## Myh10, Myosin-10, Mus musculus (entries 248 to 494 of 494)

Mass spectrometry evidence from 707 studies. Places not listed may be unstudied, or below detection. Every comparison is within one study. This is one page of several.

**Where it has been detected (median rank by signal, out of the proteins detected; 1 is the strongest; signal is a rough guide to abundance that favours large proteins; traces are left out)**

peritoneal mast cells  #3200 of 4700 (1 study)
CD4+ T cells  #4300 of 7200 (4 studies, 2100 to 4500)
immortalized bone marrow-derived macrophages  #4100 of 6300 (1 study)
colon epithelium (Mus musculus with Citrobacter rodentium)  #4400 of 6300 (1 study)
MutuDC cells  #4500 of 6400 (1 study)
spinal cord macrophages  #5600 of 8400 (1 study)

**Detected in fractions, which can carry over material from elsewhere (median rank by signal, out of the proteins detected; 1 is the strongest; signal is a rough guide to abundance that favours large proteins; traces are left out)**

hippocampus, autophagic vesicles  #10 of 1800 (1 study)
early differentiated embryonic stem cells, chromatin  #18 of 4200 (1 study)
epiblast stem cells, chromatin  #28 of 4000 (1 study)
spinal cord, insoluble fraction  #32 of 3800 (1 study)
brain, membranes  #36 of 3900 (3 studies, 35 to 370)
testis, 80S ribosomes  #22 of 1400 (1 study)
pancreas, soluble fraction  #38 of 4000 (1 study)
lung, integral membranes  #29 of 2200 (1 study)
placenta, extracellular vesicles  #22 of 1200 (1 study)
brain, RNA-bound proteins (XRNAX)  #18 of 670 (1 study)
embryonic stem cells, mitotic chromosomes  #45 of 3100 (1 study)
hippocampus, FACS-sorted mossy fiber synaptosomes  #40 of 2400 (1 study)
prostate dorsolateral lobe, extracellular matrix  #30 of 1200 (1 study)
brain, synaptoneurosomes  #58 of 4300 (1 study)
lung, insoluble fraction  #40 of 2000 (1 study)
mouse embryonic fibroblasts, extracellular vesicles  #18 of 380 (1 study)
astrocytes, culture medium  #59 of 3400 (1 study)
cerebral cortex, synaptoneurosomes  #86 of 5500 (2 studies, 37 to 130)
brain, synaptic vesicles  #66 of 3100 (1 study)
4T1 cells, extracellular vesicles  #53 of 1100 (1 study)
brain, synaptosomes  #68 of 1800 (1 study)
embryonic fibroblasts, membranes  #100 of 3700 (1 study)
MC3T3-E1 cells, matrix vesicles  #70 of 1600 (1 study)
lung, extracellular vesicles  #93 of 2600 (1 study)
neocortex, 80S ribosomes  #94 of 2200 (1 study)
cortical neurons, axons  #72 of 1100 (1 study)
striatum synaptosomes, synaptosomes  #110 of 2500 (1 study)
dermal fibroblasts, extracellular matrix  #25 of 110 (1 study)
lung, nuclear extract  #210 of 7400 (1 study)
cerebral cortex, synaptic membranes  #83 of 1100 (1 study)
neocortex, polysomes  #120 of 2000 (1 study)
cerebral cortex, synaptic fraction  #130 of 1700 (1 study)
mast cell intracellular traps, secretome  #70 of 440 (1 study)
dermal microvascular endothelial cells, extracellular vesicles  #200 of 3300 (1 study)
brown adipose tissue, mitochondria  #230 of 4300 (1 study)
embryonic fibroblasts, cytoplasm  #170 of 2000 (1 study)
cortical neurons, membranes  #160 of 1900 (1 study)
striatum, synaptosomes  #250 of 4300 (2 studies, 69 to 420)
cerebral cortex, synaptosomes  #310 of 6400 (2 studies, 57 to 560)
cerebellum, synaptic membranes  #220 of 3000 (1 study)
embryonic stem cells, acid-extracted histones  #67 of 260 (1 study)
cerebellar neurons, axons  #140 of 1100 (1 study)
cortical neuron neurites, neurites  #300 of 4500 (1 study)
primary myoblasts, cytoplasm  #280 of 3800 (1 study)
brain, mitochondria  #240 of 2700 (2 studies, 240 to 250)
cerebral cortex, cytosol  #430 of 8200 (1 study)
prefrontal cortex, synaptic membranes  #260 of 3100 (1 study)
synaptosomes  #230 of 2300 (2 studies, 220 to 250)
embryonic stem cells, nucleus  #320 of 4200 (3 studies, 240 to 810)
bone marrow, membranes  #470 of 8900 (1 study)
SCLC cells, extracellular vesicles  #240 of 2300 (1 study)
brain, myelin  #200 of 1600 (1 study)
mast cells, secretome  #94 of 340 (1 study)
macrophages, ribosomes  #200 of 1400 (1 study)
brain, extracellular vesicles  #290 of 2900 (2 studies, 110 to 470)
hippocampus, cytosol  #490 of 7800 (1 study)
cortical neuron soma, soma  #460 of 5800 (1 study)
frontal cortex, synaptosomes  #350 of 3000 (1 study)
inferior colliculus, synaptosome-enriched P2 fraction  #460 of 4700 (1 study)
pancreas, extracellular matrix-enriched fraction  #240 of 1200 (1 study)
cultured cancer cell lines, extracellular vesicles  #260 of 1400 (1 study)
heart, decellularized extracellular matrix  #370 of 2600 (1 study)
brain and spinal cord, myelin  #490 of 4400 (1 study)
C2C12 cells, cytoplasm  #620 of 6900 (1 study)
MC3T3-E1 osteoblasts, extracellular vesicles  #190 of 650 (1 study)
striatum, synaptic membranes  #400 of 2700 (2 studies, 390 to 410)
urinary bladder, integral membranes  #330 of 1800 (1 study)
embryonic stem cells, chromatin  #480 of 3900 (4 studies, 260 to 1200)
striatum, extracellular vesicles  #220 of 790 (1 study)
hippocampus, synaptic membranes  #430 of 2900 (1 study)
cortical cultures, culture medium (Mus musculus with Human alphaherpesvirus 1)  #410 of 2600 (1 study)
retina outer nuclear layer, outer nuclear layer  #460 of 3200 (1 study)
MH-S cells, extracellular vesicles  #540 of 4300 (1 study)
tail tendon, soluble fraction  #420 of 2600 (1 study)
retina photoreceptor segments, photoreceptor segments  #460 of 3000 (1 study)
bone marrow, cytoplasm  #720 of 7300 (1 study)
mesothelial cells, cytosol  #580 of 4200 (1 study)
3T3-J2 fibroblasts, culture medium  #300 of 1100 (1 study)
GT1-7 cells, mitochondria  #540 of 3400 (1 study)
brain, pericentric heterochromatin  #520 of 2800 (1 study)
brain microvessels, microvascular fragments  #930 of 9100 (1 study)
hippocampus, synaptosomes  #610 of 3900 (6 studies, 63 to 760)
forebrain, integral membranes  #440 of 1900 (1 study)
leptotene/zygotene spermatocytes, chromatin  #420 of 1700 (1 study)
kidney, integral membranes  #430 of 1700 (1 study)
kidney, nuclear extract  #900 of 7200 (1 study)
skeletal muscle, insoluble fraction  #450 of 1800 (1 study)
retina, membranes  #750 of 4200 (1 study)
liver, mitochondria  #520 of 2000 (1 study)
adipocytes, extracellular vesicles  #500 of 1800 (1 study)
embryonic stem cells, nuclear extract  #680 of 3200 (2 studies, 660 to 700)
embryonic fibroblasts, chromatin gradient fraction 4  #520 of 1900 (1 study)
pachytene/diplotene/diakinesis spermatocytes, chromatin  #550 of 2000 (1 study)
pluripotent stem cells, chromatin  #960 of 5600 (1 study)
heart, mitochondria  #660 of 2500 (2 studies, 450 to 870)
9091 pancreatic cancer cells, culture medium  #760 of 2700 (1 study)
cortical cultures, culture medium  #730 of 2500 (1 study)
brown adipocytes, mitochondria  #840 of 3200 (1 study)
liver, post-nuclear supernatant  #920 of 3800 (1 study)
pancreatic cancer cells, culture medium  #800 of 2800 (1 study)
embryonic stem cells, cytosol  #880 of 3300 (1 study)
GT1-7 cells, light organelle pellet  #910 of 3500 (1 study)
mesothelial cells, membranes  #1200 of 6000 (1 study)
hepatic stellate cells, cytosol  #890 of 3100 (1 study)
stem cells, chromatin  #1100 of 4300 (1 study)
small intestinal epithelial cells, cytosol  #1400 of 4900 (1 study)
C2C12 cells, nucleus  #1700 of 5800 (1 study)

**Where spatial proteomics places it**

actin-binding proteins (UniProt gives cell projection and lamellipodium)  cortical neurons

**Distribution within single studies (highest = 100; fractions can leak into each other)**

blastocyst 100, morula 3, 4-cell embryo 3, 8-cell embryo 2, down to metaphase II oocytes 1
mesangial cells 100, podocytes 6, glomerular endothelial cells 4
brain 100, kidney 57, liver 22
blastocyst 100, morula 32, 8-cell embryo 30, MII oocytes 27, down to 4-cell embryo 23
cultured microglia 100, BV-2 cells 51, microglia 34
brain 100, kidney 53, liver 27
lung 100, brain 33, kidney 14, spleen 9, down to liver 4
fractions of neural stem cells: cytosol 100, whole 41, nucleus 23
fractions of 4T1 cells: large extracellular vesicles 100, 2800 g pellet 62, blebbisomes 53, motile vesicles 18, down to small extracellular vesicles 16

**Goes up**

secreted proteins in concentrated culture supernatant of mouse 9091 pancreatic cancer cells; trametinib plus nintedanib (7 days) vs untreated: 4.1x (n=3)
whole aorta of Srf-floxed mice treated with tamoxifen; smooth muscle Srf knockout vs Cre-negative control: 2x (n=6)
blastocysts from C57BL/6J female x PWK/PhJ male mice, cultured in vitro from 8-cell embryos vs full-grown oocytes of C57BL/6J female mice; blastocyst vs full-grown oocyte: 10x (n=2)
sorted CD45-intermediate B220-intermediate IgM-negative pro- and pre-B cell precursors from bone marrow of mice; leukemia with heterozygous mutant IL7R vs control pro/pre-B cells: quantified only in IL7R het leukemia (n=3)
sorted CD45-intermediate B220-intermediate IgM-negative pro- and pre-B cell precursors from bone marrow of mice; leukemia with homozygous mutant IL7R vs control pro/pre-B cells: quantified only in IL7R hom leukemia (n=3)
primary CD4+ T cells from mice transduced with an empty vector; CD3/CD28 activation for 48 h vs non-stimulated, empty vector: 1.7x (n=4)
CD8+ T cells from wild-type mice; CD3/CD28 stimulation for 48 h vs not stimulated, Foxk1 knockout: 1.5x (n=4)
cochleae of male BALB/c mice vs cochleae of adult male BALB/c mice; neonatal vs normal-hearing adult: 2.1x (n=3)
conditioned Opti-MEM medium (secretome) of doxycycline-induced Cas9 mouse embryonic fibroblasts; Dmxl1 and Dmxl2 double knockout vs control sgRNA: 1.7x (n=5)
mouse embryonic stem cells (E14TG2a) differentiated towards epiblast-like cells; 48 h of epiblast-like cell induction vs untreated: 2x (n=4)
mouse embryonic stem cells (E14TG2a) differentiated towards epiblast-like cells; 72 h of epiblast-like cell induction vs untreated: 3.5x (n=4)
mouse E14Tg2a embryonic stem cells; serum/LIF steady state vs 2iL ground state: 3.1x (n=3)
mouse E14Tg2a embryonic stem cells; epiblast-like stem cells (72 h) vs 2iL ground state: 1.7x (n=3)
mouse E14Tg2a embryonic stem cells; 2iL to serum/LIF for 1 day vs 2iL: 1.6x (n=3)
mouse E14Tg2a embryonic stem cells; 2iL to serum/LIF for 3 days vs 2iL: 1.8x (n=3)
mouse E14Tg2a embryonic stem cells; 2iL to serum/LIF for 7 days vs 2iL: 2.5x (n=3)
epiblast-like cells differentiated for 48 h from mouse J1 embryonic stem cells vs naive mouse J1 embryonic stem cells cultured in 2i/LIF; epiblast-like cells (48 h differentiation) vs naive embryonic stem cells, both wild type: 1.8x (n=3)
gastrocnemius muscle of adult male mice; muscle-specific Taz knockout vs wild type, both on high-fat diet with fish oil: 1.6x (n=4)
mouse embryonic stem cell-derived gastruloids; 120 h vs 0 h: 1.5x (n=3)
hearts of mice; AAV wild-type Rbm20 vs PBS, in wild-type mice: 1.5x (n=4)
kidney of adult mice; unilateral ureteral obstruction vs sham operation: 4x (n=5)
extracted fraction of kidneys from mice; Pkd1nl/nl vs wild type: 5.6x (n=4)
Lin-negative leukemia stem cells sorted from spleens of leukemic mice; Slc6a6 (TauT) knockout vs wild type: 2.1x (n=5)
liver of male C57BL/6 mice; CCl4 vs olive oil control: 1.7x (n=3)
liver of LAP-tTA/tetO-MYC mice; MYC-driven hepatocellular carcinoma (MYC on) vs normal liver (MYC off): 1.9x (n=9)
livers of adult female mice after 24 h fasting; hepatocyte Tsc1 knockout vs wild type: 1.5x (n=4)
livers of adult female mice after 24 h fasting; hepatocyte Tsc1 knockout with RagA GTP vs wild type: 2.4x (n=4)
cytoplasmic fraction of livers from 3-month-old C57BL/6 mice; hepatocyte-specific Atg7 knockout vs control: 3.8x
cytoplasmic fraction of livers from 3-month-old C57BL/6 mice; hepatocyte Atg7 knockout with p62 S351A vs control: 4.5x
liver of mice; long-acting glucagon analogue vs vehicle, chow diet: 1.9x (n=4)
quiescent primary lung fibroblasts from mice, grown to confluence in culture; 32 °C vs 37 °C, both in 350 mOsm/l medium: 1.3x (n=2)
mouse lung tumor-derived cells expressing Eml4-Alk variant 3; lorlatinib vs DMSO: 3.6x (n=4)
cultured primary mouse mast cells; IgE and IL-33 vs untreated: 3.2x (n=4)
oocyte-like cells (mini-oocytes) induced in culture from mouse embryonic stem cells vs fully grown oocytes collected from ovaries of mice; 8F mini-oocytes (day 21) vs in vivo fully grown oocytes: 1.5x (n=3)
right ventricle of adult mice; high-fat diet, L-NAME and chronic hypoxia vs standard chow diet: 1.8x (n=4)
right ventricle of adult mice; chronic hypoxia added to high-fat diet and L-NAME vs high-fat diet and L-NAME alone: 1.6x (n=5)
laser-microdissected type I fibers of soleus and tibialis anterior muscle from mice; homozygous R349P desmin knock-in vs wild type, type I fibers: 1.7x (n=3)
skin of mice; skin incision vs sham: 1.7x (n=3)
subcutaneous white adipose tissue of adult male C57BL/6 mice; high-fat diet vs control diet: 1.7x (n=6)
subcutaneous white adipose tissue of adult male C57BL/6 mice; high-fat diet in low responders vs control diet: 1.7x (n=5)
superior mesenteric artery of 14-week-old mice; smooth muscle-specific LRP1 knockout vs wild type: 3.2x (n=4)

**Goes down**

conditioned medium of lethally irradiated mouse 3T3-J2 fibroblast feeder cells; low-quality vs standard-quality feeder layer, medium at 6 h: 1.9x (n=3)
CD19+ B cells sorted from lymph nodes of adult C57BL/6 mice; LPS and IL-4 (24 h) vs naive: 55x (n=3)
splenic CD23+ B cells from mice, purified and stimulated in vitro; TLR9 ligand added vs none, in wild-type B cells stimulated with anti-IgM and anti-CD40: 1.3x (n=4)
splenic CD23+ B cells from mice, purified and stimulated in vitro; TLR9 ligand added vs none, in Rock1 knockout B cells stimulated with anti-IgM and anti-CD40: 1.5x (n=4)
decellularized extracellular matrix of colon from mice; DSS colitis day 80 vs healthy: 1.6x (n=5)
epididymal visceral white adipose tissue of mice; 4 weeks high-fat diet then 4 weeks chow vs 8 weeks regular chow: 1.6x (n=5)
medium conditioned for 24 h by gonadal white adipose tissue adipocytes from high-fat-diet-fed mice; medium from Atg7 knockout adipocytes vs medium from wild type adipocytes, both on high-fat diet: 2.7x (n=4)
immortalized adult-derived mouse microglial (IMG) cells; Kdm5b knockout pool vs wild type: 1.9x (n=3)
intestinal epithelial cells isolated from the colon of mice; wild-type Citrobacter rodentium infection vs uninfected: 1.4x (n=2)
kidney of C57BL/6J mice; 4 weeks vs 1 week of age: 2.8x (n=10)
liver of BALB/c nude mice; SEKI melanoma xenograft cachexia vs tumour-free controls, females: 1.3x (n=2)
liver of BALB/c nude mice; SEKI melanoma xenograft cachexia vs tumour-free controls, males: 1.5x (n=2)
liver of male C57BL/6 mice; NPLC0393 vs no NPLC0393, both with CCl4: 1.5x (n=3)
liver of female Lal-/- (lysosomal acid lipase-deficient) mice; lanifibranor (30 mg/kg, 21 days) vs vehicle: 1.6x (n=4)
cultured primary mouse mast cells; IL-4 vs untreated: 1.6x (n=4)
neural stem cells differentiated in culture from mouse E14 embryonic stem cells; Mettl9 knockout vs wild type: 1.6x (n=3)
back skin of adult mice; imiquimod with vehicle gel vs vehicle gel only: 2.3x (n=6)
spleen of C57BL/6J mice; 4 weeks vs 1 week of age: 3x (n=10)
spleen of C57BL/6J mice; 8 weeks vs 4 weeks of age: 2x (n=10)
striatum of mice; R6/2 vs non-carrier, both with astrocyte-targeted ZFP: 1.6x (n=3)
testes of adult mice; Mov10l1 conditional knockout vs littermate control: 1.5x (n=5)

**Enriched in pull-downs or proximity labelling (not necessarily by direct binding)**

anti-GFP pull-downs from mouse CAD cells; GFP-Eps8 pull-down vs GFP alone, both untreated: 110x (n=5)
anti-GFP pull-downs from mouse CAD cells; GFP-Eps8 pull-down vs GFP alone, both treated with 50 µM CK-666 for 1 h: 350x (n=5)
GFP-trap pull-downs from mouse CAD cells; GFP-Eps8-deltaCAP pull-down vs GFP alone, both DMSO: 73x (n=4)
anti-14-3-3θ pull-downs from cortex of 3-month-old mice vs rabbit IgG control pull-downs from cortex of 3-month-old mice; anti-14-3-3θ pull-down vs rabbit IgG pull-down in Cre control mice: 31x (n=12)
co-immunoprecipitates from cultured mouse hippocampal neurons (DIV 20); alpha-adducin pull-down vs control IgG: quantified only in adducin bait (n=2)
anti-FLAG pull-downs from Hdac1/2 double-knockout mouse embryonic stem cells; wild-type HDAC1-Flag pull-down vs no-rescue control pull-down: 2.6x (n=4)
GFP-trap pull-downs from mouse embryonic stem cells carrying inducible TELS1-V5-GFP; TELS1-V5-GFP induced pull-down vs uninduced control pull-down: 8.6x (n=2)
anti-HDAC6 pull-downs from mouse fibroblast cells; HDAC6 pull-down in wild-type vs HDAC6 knockout cells, both treated with cytochalasin D: 8.3x (n=3)
anti-HDAC6 pull-downs from mouse fibroblast cells; HDAC6 pull-down in wild-type vs HDAC6 knockout cells, both infected with influenza A virus: 27x (n=3)
anti-HDAC6 pull-downs from mouse fibroblast cells; HDAC6 pull-down in wild-type vs HDAC6 knockout cells, both treated with MG132: 620x (n=3)
anti-HDAC6 pull-downs from mouse fibroblast cells; HDAC6 pull-down in wild-type vs HDAC6 knockout cells, both unstressed: 2.2x (n=3)
anti-FLAG pull-downs from hippocampus of P150 mice; PSD95-FLAG pull-down vs no-FLAG control: 7x (n=3)
streptavidin pull-downs from mouse N2a cells stably expressing myc-APEX2-CCNF; APEX2-CCNF biotinylation with biotin-phenol vs without biotin-phenol: 60x (n=3)
anti-FLAG pull-downs from conditionally immortalized mouse podocytes (hsMPs) expressing 3XFLAG-tagged protein; 3XFLAG-YAP pull-down vs 3XFLAG-Ruby pull-down: 9.8x (n=5)
anti-FLAG pull-downs from conditionally immortalized mouse podocytes (hsMPs) expressing 3XFLAG-tagged protein; 3XFLAG-TAZ pull-down vs 3XFLAG-Ruby pull-down: 24x (n=5)
Cplx4 peptide affinity purifications from detergent extracts of adult mouse retina; wild-type Cplx4 peptide pull-down vs SNARE-binding-deficient mutant Cplx4 peptide pull-down: 12x (n=6, technical repeats)
pull-downs with biotinylated peptides from sciatic nerve axoplasm of mice; R3 peptide pull-down vs A3 control peptide pull-down: 11x (n=3)
pull-downs with biotinylated peptides from sciatic nerve axoplasm of mice; R4 peptide pull-down vs N4 control peptide pull-down: 20x (n=3)

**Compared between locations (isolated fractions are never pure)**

extracellular vesicles from mouse 4T1 breast cancer cells; MoVes vs large EVs: 6.5x lower (n=3)
Mus musculus; isolated brain endothelial cells vs full brain tissue: 2.8x lower (n=4)
Mus musculus synaptic membranes; cerebellum vs hippocampus, males: 1.6x higher (n=4)
FACS-sorted cells from mouse embryonic stem cell-derived gastruloids; BFP-positive vs reporter-negative cells: 2.8x lower (n=3)
Mus musculus; kidney vs brain: 1.8x lower (n=2)
Mus musculus; kidney vs brain: 1.9x lower (n=2)
Mus musculus nuclear extract; kidney vs liver, ZT4: 3.9x higher (n=3)
Mus musculus nuclear extract; kidney vs liver, ZT7: 4.6x higher (n=3)
Mus musculus nuclear extract; kidney vs liver, ZT10: 3.4x higher (n=3)
Mus musculus; abscess vs cortex, 4 days post infection: 3.1x lower (n=3)
Mus musculus; liver vs brain: 4.6x lower (n=2)
Mus musculus; liver vs brain: 3.8x lower (n=2)
Mus musculus nuclear extract; lung vs liver, ZT7: 11x higher (n=3)
Mus musculus nuclear extract; lung vs liver, ZT10: 30x higher (n=3)
Mus musculus; mesangial cells vs endothelial cells: 24x higher (n=5)
mouse neural stem cells; nucleus vs whole cell input: 1.8x lower (n=4)
mouse neural stem cells; nucleus vs cytosol: 4.5x lower (n=4)
Mus musculus; pDC vs cDC1: 1.6x lower (n=4)
Mus musculus; preCFU-E vs preMegE, both wild type: 6.5x higher (n=3)
Mus musculus; epithelial cell-enriched fraction vs whole jejunum tissue: 7.3x lower (n=9)

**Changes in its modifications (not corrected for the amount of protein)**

S1145 phosphorylation (Q61879): quiescent primary lung fibroblasts from mice, grown to confluence in culture; 450 mOsm/l medium vs 350 mOsm/l control, both at 37 °C: 1.3x lower (n=2)
S1935+S1939 phosphorylation (Q61879): cortex of 4-6 week-old mice; TrkC D240A;D242A knock-in vs wild type: 1.3x higher (n=4)
S1937 phosphorylation (Q61879): mouse embryonic stem cells (E14TG2a) differentiated towards epiblast-like cells; 72 h of epiblast-like cell induction vs untreated: 2.4x higher (n=4)
S1937 phosphorylation (UID39133): mouse IB10 embryonic stem cells; 1 Gy X-rays vs unirradiated, 5 min after irradiation: 1.8x higher (n=6)
S1938 phosphorylation (Q61879): mouse 3T3-L1 adipocytes differentiated in culture; insulin (100 nM, 10 min) vs no insulin, in MPQ-treated cells: 4x higher (n=4)
S1939 phosphorylation (Q61879): mouse 3T3-L1 adipocytes differentiated in culture; dexamethasone vs untreated, both unstimulated: 2.6x higher (n=4)
S1939 phosphorylation (Q61879): mouse 3T3-L1 adipocytes differentiated in culture; TNF vs untreated, both unstimulated: 1.8x lower (n=4)
S1952 phosphorylation (Q61879): mouse 3T3-L1 adipocytes differentiated in culture; chronic insulin vs untreated, both insulin-stimulated: 1.6x lower (n=4)
S1952 phosphorylation (Q61879): mouse 3T3-L1 adipocytes differentiated in culture; TNF vs untreated, both insulin-stimulated: 1.8x lower (n=4)
S1952 phosphorylation (Q61879): mouse 3T3-L1 adipocytes differentiated in culture; antimycin A vs untreated, both insulin-stimulated: 2x lower (n=4)
S1952 phosphorylation (Q61879): mouse 3T3-L1 adipocytes differentiated in culture; TNF vs untreated, both unstimulated: 2.5x lower (n=4)
S1952 phosphorylation (Q61879): mouse 3T3-L1 adipocytes differentiated in culture; antimycin A vs untreated, both unstimulated: 2.4x lower (n=4)
S1952 phosphorylation (Q61879): mouse NIH3T3 cell clones stably expressing human Erk1; day 3 vs day 1 after plating, Erk1 R84H: 2.3x higher (n=3)
S1952 phosphorylation (Q61879): mouse NIH3T3 cell clones stably expressing human Erk1; day 3 vs day 1 after plating, Erk1 R84S: 2.3x higher (n=3)
S1956 phosphorylation (Q61879): mouse 3T3-L1 adipocytes differentiated in culture; dexamethasone vs untreated, both insulin-stimulated: 1.9x lower (n=4)
S1956 phosphorylation (Q61879): mouse 3T3-L1 adipocytes differentiated in culture; TNF vs untreated, both insulin-stimulated: 1.6x lower (n=4)
S1956 phosphorylation (Q61879): mouse 3T3-L1 adipocytes differentiated in culture; dexamethasone vs untreated, both unstimulated: 2.1x lower (n=4)
S1956 phosphorylation (Q61879): mouse 3T3-L1 adipocytes differentiated in culture; TNF vs untreated, both unstimulated: 2.1x lower (n=4)
S1956 phosphorylation (Q61879): cortex of 4-6 week-old mice; TrkC D240A;D242A knock-in vs wild type: 1.4x lower (n=4)
S1956 phosphorylation (Q61879): quiescent primary lung fibroblasts from mice, grown to confluence in culture; 32 °C vs 37 °C, both in 350 mOsm/l medium: 1.8x higher (n=2)
S1956 phosphorylation (Q61879): mouse NIH3T3 cell clones stably expressing human Erk1; day 3 vs day 1 after plating, Erk1 R84H: 2x higher (n=3)
S1965 phosphorylation (Q61879): quiescent primary lung fibroblasts from mice, grown to confluence in culture; 450 mOsm/l medium vs 350 mOsm/l control, both at 37 °C: 1.4x higher (n=2)
S1965 phosphorylation (Q61879): quiescent primary lung fibroblasts from mice, grown to confluence in culture; 32 °C vs 37 °C, both in 350 mOsm/l medium: 2.9x higher (n=2)
T1970 phosphorylation (Q61879): quiescent primary lung fibroblasts from mice, grown to confluence in culture; 32 °C vs 37 °C, both in 350 mOsm/l medium: 2.5x higher (n=2)